OLE18 – Oleosin 18 kDa, Oryza sativa

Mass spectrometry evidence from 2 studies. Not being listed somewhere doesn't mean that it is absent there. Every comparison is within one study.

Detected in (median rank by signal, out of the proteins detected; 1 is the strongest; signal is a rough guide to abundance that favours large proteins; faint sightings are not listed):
  seed — #94 of 6000 (1 study)
  leaf — #3600 of 7800 (1 study)

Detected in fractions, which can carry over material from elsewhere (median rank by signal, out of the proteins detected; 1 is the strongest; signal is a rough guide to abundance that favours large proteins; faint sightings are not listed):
  mature grain, starch granules — #67 of 1200 (1 study)

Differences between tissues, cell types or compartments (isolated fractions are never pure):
  seed vs leaf — Oryza sativa — 81x higher (n=3)